**Ggta1 (N-acetyllactosaminide alpha-1,3-galactosyltransferase), Rattus norvegicus**

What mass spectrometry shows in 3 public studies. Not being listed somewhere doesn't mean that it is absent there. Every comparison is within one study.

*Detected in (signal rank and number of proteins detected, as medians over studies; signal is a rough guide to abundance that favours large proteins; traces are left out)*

• kidney tubules	rank 3100 of 5900 (1 study)
• glomerulus	rank 3400 of 6200 (1 study)

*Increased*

• angiotumoroid (tumor cells plus microvascular fragments) vs microvascular fragment spheroid — angiotumoroids of primary rat breast tumor cells co-cultured with adipose-derived microvascular fragments in low-attachment culture vs spheroids of rat adipose-derived microvascular fragments grown in low-attachment culture — quantified only in Angiotumoroid (n=4)

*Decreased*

• 1 day of differentiation vs undifferentiated myoblasts — membrane-enriched fraction of rat L6 myoblast cell line differentiated into myotubes — 2.1× (n=3)
• 3 days of differentiation vs undifferentiated myoblasts — membrane-enriched fraction of rat L6 myoblast cell line differentiated into myotubes — 3.2× (n=3)
• 7-day myotubes vs undifferentiated myoblasts — membrane-enriched fraction of rat L6 myoblast cell line differentiated into myotubes — 6× (n=3)